Gm50364 (Haloacid dehalogenase-like hydrolase domain-containing protein 2), Mus musculus

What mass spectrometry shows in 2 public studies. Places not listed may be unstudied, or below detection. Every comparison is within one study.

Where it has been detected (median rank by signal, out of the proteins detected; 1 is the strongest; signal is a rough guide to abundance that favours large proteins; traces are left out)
  somites  #3600 of 7500 (1 study)
  anterior presomitic mesoderm  #3900 of 7500 (1 study)
  posterior presomitic mesoderm  #4200 of 7400 (1 study)
  hippocampus  #5600 of 8400 (1 study)